## Glycine max LOC100813501 (Obg-like ATPase 1)

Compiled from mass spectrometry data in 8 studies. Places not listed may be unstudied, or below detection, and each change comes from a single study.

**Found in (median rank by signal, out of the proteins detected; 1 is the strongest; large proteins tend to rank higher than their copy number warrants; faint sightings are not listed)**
  miso (microbial community with Glycine max): no. 210 of 1200 (1 study)
  root: no. 460 of 5500 (1 study)
  radicle: no. 360 of 3100 (1 study)
  alternative protein food: no. 640 of 4300 (1 study)
  tofu: no. 360 of 1300 (1 study)
  leaf: no. 790 of 1800 (4 studies, 530 to 1000)
  leaf (Glycine max with Tetranychus urticae): no. 570 of 840 (1 study)

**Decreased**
  Tetranychus urticae infestation (21 days) vs not infested — leaves of soybean plants (Glycine max) — 2.1-fold (n=3)